**Ribulose**

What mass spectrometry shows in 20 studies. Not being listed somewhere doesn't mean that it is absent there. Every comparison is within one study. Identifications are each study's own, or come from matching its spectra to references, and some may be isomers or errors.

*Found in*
• blood serum (Mus musculus); 3 studies
• blood plasma (Homo sapiens); 2 studies
• liver (Homo sapiens); 2 studies
• lung (Mus musculus); 2 studies
• frontal cortex (Mus musculus); 2 studies
• cultured cells (Escherichia coli); 1 study
• blood serum (Homo sapiens); 1 study
• HaCaT cells (Homo sapiens); 1 study
• red blood cells (Homo sapiens); 1 study
• primary tumor (Homo sapiens); 1 study
• metastatic tumor (Homo sapiens); 1 study
• HEK293T cells (Homo sapiens); 1 study
• hindbrain (Mus musculus); 1 study
• feces (Mus musculus); 1 study
• feces (Mus musculus with Limosilactobacillus reuteri); 1 study
• splenic Tfh cells (Mus musculus); 1 study
• leaf (Nicotiana tabacum); 1 study
• leaf (Nicotiana tabacum with Cucumber mosaic virus); 1 study
• fruit (Phoenix dactylifera); 1 study

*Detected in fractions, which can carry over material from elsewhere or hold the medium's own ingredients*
• cultured cells, culture medium (Bacteroides fragilis with Bacteroides vulgatus with Bacteroides ovatus with Bacteroides dorei with Parabacteroides distasonis with Escherichia coli); 1 study

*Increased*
• blood plasma of adult humans; convalescent COVID-19 with rapidly faded antibodies vs healthy: 2.2x (n=30)
• human HEK293T cells; SDHB knockout vs wild type: 2.6x (n=6)
• human HEK293T cells; UQCRC1 knockout vs wild type: 2.3x (n=6)
• tumor tissue from people with fibrolamellar carcinoma vs liver tissue from people; primary fibrolamellar carcinoma vs adjacent non-malignant liver: 1.9x (n=6)

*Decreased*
• blood serum of mice; PHD inhibitor IOX2 vs vehicle: 1.9x (n=7)